## AHB1, Anaerobic nitrite reductase AHB1, Arabidopsis thaliana [O24520]

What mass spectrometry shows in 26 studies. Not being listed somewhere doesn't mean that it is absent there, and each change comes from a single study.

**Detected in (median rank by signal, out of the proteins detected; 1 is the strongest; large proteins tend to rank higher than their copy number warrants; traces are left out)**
• cell suspension culture [no. 210 of 4800 (1 study)]
• cultured cells [no. 420 of 3500 (3 studies, 400 to 490)]
• shoot [no. 920 of 4700 (2 studies, 500 to 1300)]
• whole plant [no. 1200 of 4900 (3 studies, 340 to 5200)]
• seedling [no. 1500 of 4400 (10 studies, middle half 950 to 1800)]
• root [no. 1900 of 5700 (4 studies, 150 to 3400)]

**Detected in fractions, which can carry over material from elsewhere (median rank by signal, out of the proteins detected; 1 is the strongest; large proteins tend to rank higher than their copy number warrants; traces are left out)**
• cell suspension culture, soluble fraction [no. 48 of 6000 (1 study)]

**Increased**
• leaves of mature rosette of Arabidopsis thaliana; ciaf1-1 mutant vs wild type Col-0: 1.5× (n=2)
• seeds of Arabidopsis thaliana accession Col-0; imbibed (48 h) vs after-ripened seeds, monosomal fraction: 3.8× (n=3)
• seedlings of Arabidopsis thaliana Col-0; 150 mM NaCl for 2 days vs untreated, in Col-0: 1.9× (n=3)
• 8-day-old dark-grown seedlings of Arabidopsis thaliana; lon1-1 mutant vs wild type Col-0: 3.3× (n=3)
• whole Arabidopsis thaliana plants; var1-1 mutant vs wild type, under cold stress at 12 °C: 12× (n=3)

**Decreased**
• Arabidopsis thaliana suspension cell cultures; phosphate vs phosphate-starved: 2.3× (n=4)
• Arabidopsis thaliana suspension cell cultures; phosphite vs phosphate-starved: 2.2× (n=4)
• whole seedlings of Arabidopsis thaliana Col-0 grown 3 days in the dark; 96 h white light vs 0 h (etiolated): 2.5× (n=3)
• 15-day-old Arabidopsis thaliana Col-0 seedlings grown on MS agar with 1% sucrose; cycloheximide (24 h) vs no cycloheximide (24 h), wild type: 23× (n=5)
• Arabidopsis thaliana Col-0 plants; nitrogen starvation vs control with nitrogen: 2.7× (n=4)
• Arabidopsis thaliana plants; nitrogen starvation vs control with nitrogen, in atg5 knockout: 1.9× (n=4)
• Arabidopsis thaliana plants; nitrogen starvation vs control with nitrogen, in atg7 knockout: 2.2× (n=4)
• Arabidopsis thaliana plants; nitrogen starvation vs control with nitrogen, in atg8 nine-gene mutant: 2.3× (n=4)